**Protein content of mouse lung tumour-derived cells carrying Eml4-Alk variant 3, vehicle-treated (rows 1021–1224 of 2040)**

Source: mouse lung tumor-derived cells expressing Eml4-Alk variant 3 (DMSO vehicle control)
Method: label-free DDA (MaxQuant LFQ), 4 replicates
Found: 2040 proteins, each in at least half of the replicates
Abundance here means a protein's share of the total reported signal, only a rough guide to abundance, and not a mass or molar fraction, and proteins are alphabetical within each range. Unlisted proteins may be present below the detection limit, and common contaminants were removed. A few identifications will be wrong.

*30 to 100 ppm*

| Gene | Protein name |
| --- | --- |
| Aatf | Protein AATF |
| Acadm | Medium-chain specific acyl-CoA dehydrogenase, mitochondrial |
| Acat2 | Acetyl-CoA acetyltransferase, cytosolic |
| Aco1 | Cytoplasmic aconitate hydratase |
| Acp1 | Low molecular weight phosphotyrosine protein phosphatase |
| Actr1b | Beta-centractin |
| Adk | Adenosine kinase |
| Adnp | Activity-dependent neuroprotector homeobox protein |
| Agfg1 | Arf-GAP domain and FG repeat-containing protein 1 |
| Agps | Alkyldihydroxyacetonephosphate synthase, peroxisomal |
| Aldh16a1 | Aldehyde dehydrogenase family 16 member A1 |
| Apeh | Acylamino-acid-releasing enzyme |
| Arf5 | ADP-ribosylation factor 5 |
| Atad1 | Outer mitochondrial transmembrane helix translocase |
| Atp5f1d | ATP synthase F(1) complex subunit delta, mitochondrial |
| Baiap2l1 | BAR/IMD domain-containing adapter protein 2-like 1 |
| Birc6 | Dual E2 ubiquitin-conjugating enzyme/E3 ubiquitin-protein ligase BIRC6 |
| Blvra | Biliverdin reductase A |
| Blvrb | Flavin reductase (NADPH) |
| Capn1 | Calpain-1 catalytic subunit |
| Cast | Calpastatin |
| Ccar1 | Cell division cycle and apoptosis regulator protein 1 |
| Ccn1 | CCN family member 1 |
| Cdh2 | Cadherin-2 |
| Cers2 | Ceramide synthase 2 |
| Chchd3 | MICOS complex subunit Mic19 |
| Clip1 | CAP-Gly domain-containing linker protein 1 |
| Clns1a | Methylosome subunit pICln |
| Cops5 | COP9 signalosome complex subunit 5 |
| Cops6 | COP9 signalosome complex subunit 6 |
| Cox5a | Cytochrome c oxidase subunit 5A, mitochondrial |
| Cpne1 | Copine-1 |
| Crip2 | Cysteine-rich protein 2 |
| Ctnnbl1 | Beta-catenin-like protein 1 |
| Custos | Protein CUSTOS |
| Cyb5a | Cytochrome b5 |
| Cycs | Cytochrome c, somatic |
| Dbnl | Drebrin-like protein |
| Dcakd | Dephospho-CoA kinase domain-containing protein |
| Dctn1 | Dynactin subunit 1 |
| Ddx18 | ATP-dependent RNA helicase DDX18 |
| Ddx47 | Probable ATP-dependent RNA helicase DDX47 |
| Diaph1 | Protein diaphanous homolog 1 |
| Dlat | Dihydrolipoyllysine-residue acetyltransferase component of pyruvate dehydrogenase complex, mitochondrial |
| Dnajb11 | DnaJ homolog subfamily B member 11 |
| Dnajc10 | DnaJ homolog subfamily C member 10 |
| Dr1 | Protein Dr1 |
| Edc4 | Enhancer of mRNA-decapping protein 4 |
| Eif1/Eif1b | Eukaryotic translation initiation factor 1 |
| Elob | Elongin-B |
| Eloc | Elongin-C |
| Elp1 | Elongator complex protein 1 |
| Emd | Emerin |
| Eppk1 | Epiplakin |
| Ergic1 | Endoplasmic reticulum-Golgi intermediate compartment protein 1 |
| Erlin2 | Erlin-2 |
| Faf2 | FAS-associated factor 2 |
| Fip1l1 | Pre-mRNA 3'-end-processing factor FIP1 |
| Fkbp5 | Peptidyl-prolyl cis-trans isomerase FKBP5 |
| Fmr1 | Fragile X messenger ribonucleoprotein 1 |
| Glod4 | Glyoxalase domain-containing protein 4 |
| Glrx3 | Glutaredoxin-3 |
| Gls | Glutaminase kidney isoform, mitochondrial |
| Gnl3 | Guanine nucleotide-binding protein-like 3 |
| Gpc1 | Glypican-1 |
| Gprc5a | Retinoic acid-induced protein 3 |
| Gsdmd | Gasdermin-D |
| Gss | Glutathione synthetase |
| Gsta4 | Glutathione S-transferase A4 |
| Gtf2i | General transcription factor II-I |
| Gtpbp1 | GTP-binding protein 1 |
| Hdac6 | Protein deacetylase HDAC6 |
| Hdgfl2 | Hepatoma-derived growth factor-related protein 2 |
| Hells | Lymphocyte-specific helicase |
| Idh3g | Isocitrate dehydrogenase [NAD] subunit gamma 1, mitochondrial |
| Ik | Protein Red |
| Ipo4 | Importin-4 |
| Ivd | Isovaleryl-CoA dehydrogenase, mitochondrial |
| Lamb1 | Laminin subunit beta-1 |
| Lbr | Delta(14)-sterol reductase LBR |
| Letm1 | Mitochondrial proton/calcium exchanger protein |
| Lrrc47 | Leucine-rich repeat-containing protein 47 |
| M6pr | Cation-dependent mannose-6-phosphate receptor |
| Me2 | NAD-dependent malic enzyme, mitochondrial |
| Med4 | Mediator of RNA polymerase II transcription subunit 4 |
| Metap1 | Methionine aminopeptidase 1 |
| Mfap1b/Mfap1a | Microfibrillar-associated protein 1B |
| Mlec | Malectin |
| Mob1a | MOB kinase activator 1A |
| Mprip | Myosin phosphatase Rho-interacting protein |
| Myh10 | Myosin-10 |
| Myo1b | Unconventional myosin-Ib |
| Naa25 | N-alpha-acetyltransferase 25, NatB auxiliary subunit |
| Nampt | Nicotinamide phosphoribosyltransferase |
| Nat10 | RNA cytidine acetyltransferase |
| Ncaph | Condensin complex subunit 2 |
| Ncoa5 | Nuclear receptor coactivator 5 |
| Ndufa4 | Cytochrome c oxidase subunit NDUFA4 |
| Nln | Neurolysin, mitochondrial |
| Nomo1 | BOS complex subunit NOMO1 |
| Nop14 | Nucleolar protein 14 |
| Nop16 | Nucleolar protein 16 |
| Npm3 | Nucleoplasmin-3 |
| Nras | GTPase NRas |
| Nsf | Vesicle-fusing ATPase |
| Nt5c2 | Cytosolic purine 5'-nucleotidase |
| Nucks1 | Nuclear ubiquitous casein and cyclin-dependent kinase substrate 1 |
| Nudcd1 | NudC domain-containing protein 1 |
| Nudt5 | ADP-sugar pyrophosphatase |
| Nup214 | Nuclear pore complex protein Nup214 |
| Ogt | UDP-N-acetylglucosamine--peptide N-acetylglucosaminyltransferase 110 kDa subunit |
| Opa1 | Dynamin-like GTPase OPA1, mitochondrial |
| Oxr1 | Oxidation resistance protein 1 |
| P4ha1 | Prolyl 4-hydroxylase subunit alpha-1 |
| Pabpn1 | Polyadenylate-binding protein 2 |
| Pck2 | Phosphoenolpyruvate carboxykinase [GTP], mitochondrial |
| Pdlim1 | PDZ and LIM domain protein 1 |
| Pdlim7 | PDZ and LIM domain protein 7 |
| Pfkm | ATP-dependent 6-phosphofructokinase, muscle type |
| Pgrmc1 | Membrane-associated progesterone receptor component 1 |
| Picalm | Phosphatidylinositol-binding clathrin assembly protein |
| Pitpna | Phosphatidylinositol transfer protein alpha isoform |
| Plrg1 | Pleiotropic regulator 1 |
| Pmpca | Mitochondrial-processing peptidase subunit alpha |
| Pnp | Purine nucleoside phosphorylase |
| Polr1c | DNA-directed RNA polymerases I and III subunit RPAC1 |
| Polr2e | DNA-directed RNA polymerases I, II, and III subunit RPABC1 |
| Ppa2 | Inorganic pyrophosphatase 2, mitochondrial |
| Ppan | Suppressor of SWI4 1 homolog |
| Ppat | Amidophosphoribosyltransferase |
| Ppp1cb | Serine/threonine-protein phosphatase PP1-beta catalytic subunit |
| Ppp1r12a | Protein phosphatase 1 regulatory subunit 12A |
| Ppp1r2 | Protein phosphatase inhibitor 2 |
| Ppp2r1b | Serine/threonine-protein phosphatase 2A 65 kDa regulatory subunit A beta isoform |
| Ppp2r5d | Serine/threonine-protein phosphatase 2A 56 kDa regulatory subunit |
| Ppp3ca | Protein phosphatase 3 catalytic subunit alpha |
| Prpf3 | U4/U6 small nuclear ribonucleoprotein Prp3 |
| Prpsap1 | Phosphoribosyl pyrophosphate synthase-associated protein 1 |
| Prpsap2 | Phosphoribosyl pyrophosphate synthase-associated protein 2 |
| Psmd9 | 26S proteasome non-ATPase regulatory subunit 9 |
| Psme2 | Proteasome activator complex subunit 2 |
| Ptgfrn | Prostaglandin F2 receptor negative regulator |
| Ptgs2 | Prostaglandin G/H synthase 2 |
| Purb | Transcriptional regulator protein Pur-beta |
| Pus7 | Pseudouridylate synthase 7 homolog |
| Rae1 | mRNA export factor |
| Rap1gds1 | Rap1 GTPase-GDP dissociation stimulator 1 |
| Rfc5 | Replication factor C subunit 5 |
| Rock2 | Rho-associated protein kinase 2 |
| Rpa1 | Replication protein A 70 kDa DNA-binding subunit |
| Rpap3 | RNA polymerase II-associated protein 3 |
| Rpf2 | Ribosome production factor 2 homolog |
| Rpl7l1 | Large ribosomal subunit protein uL30-like 1 |
| Sacm1l | Phosphatidylinositol-3-phosphatase SAC1 |
| Sar1a | Small COPII coat GTPase SAR1A |
| Sart1 | U4/U6.U5 tri-snRNP-associated protein 1 |
| Sbds | Ribosome maturation protein SBDS |
| Sec22b | Vesicle-trafficking protein SEC22b |
| Sec23ip | SEC23-interacting protein |
| Sec24b | SEC24 homolog B, COPII coat complex component |
| Sf3a2 | Splicing factor 3A subunit 2 |
| Sh3gl1 | Endophilin-A2 |
| Sh3glb1 | Endophilin-B1 |
| Slc16a1 | Monocarboxylate transporter 1 |
| Slc25a12 | Electrogenic aspartate/glutamate antiporter SLC25A12, mitochondrial |
| Slc2a1 | Solute carrier family 2, facilitated glucose transporter member 1 |
| Slc39a7 | Zinc transporter SLC39A7 |
| Sltm | SAFB-like transcription modulator |
| Smchd1 | Structural maintenance of chromosomes flexible hinge domain-containing protein 1 |
| Snrpa1 | U2 small nuclear ribonucleoprotein A' |
| Snx1 | Sorting nexin-1 |
| Srpk1 | SRSF protein kinase 1 |
| Srsf10 | Serine/arginine-rich splicing factor 10 |
| Sucla2 | Succinate--CoA ligase [ADP-forming] subunit beta, mitochondrial |
| Suclg2 | Succinate--CoA ligase [GDP-forming] subunit beta, mitochondrial |
| Tbcb | Tubulin-folding cofactor B |
| Tfg | TFG protein |
| Timm44 | Mitochondrial import inner membrane translocase subunit TIM44 |
| Tomm34 | Mitochondrial import receptor subunit TOM34 |
| Tomm40 | Mitochondrial import receptor subunit TOM40 homolog |
| Trip12 | E3 ubiquitin-protein ligase TRIP12 |
| Tsr1 | Pre-rRNA-processing protein TSR1 homolog |
| Twf2 | Twinfilin-2 |
| Tyms | Thymidylate synthase |
| U2af1 | Splicing factor U2AF 35 kDa subunit |
| Uba2 | SUMO-activating enzyme subunit 2 |
| Ube2k | Ubiquitin-conjugating enzyme E2 K |
| Ube2r2 | Ubiquitin-conjugating enzyme E2 R2 |
| Uchl3 | Ubiquitin carboxyl-terminal hydrolase isozyme L3 |
| Uhrf1 | E3 ubiquitin-protein ligase UHRF1 |
| Uqcrfs1 | Cytochrome b-c1 complex subunit Rieske, mitochondrial |
| Utp14a | U3 small nucleolar RNA-associated protein 14 homolog A |
| Utp18 | U3 small nucleolar RNA-associated protein 18 homolog |
| Vamp3 | Vesicle-associated membrane protein 3 |
| Vamp8 | Vesicle-associated membrane protein 8 |
| Vps26a | Vacuolar protein sorting-associated protein 26A |
| Wdr36 | WD repeat domain 36 |
| Wdr5 | WD repeat-containing protein 5 |
| Wnk1 | Serine/threonine-protein kinase WNK1 |
| Ykt6 | Synaptobrevin homolog YKT6 |
| Zc3h18 | Zinc finger CCCH domain-containing protein 18 |
| Zfr | Zinc finger RNA-binding protein |
| Zmpste24 | CAAX prenyl protease 1 homolog |
| Zyx | Zyxin |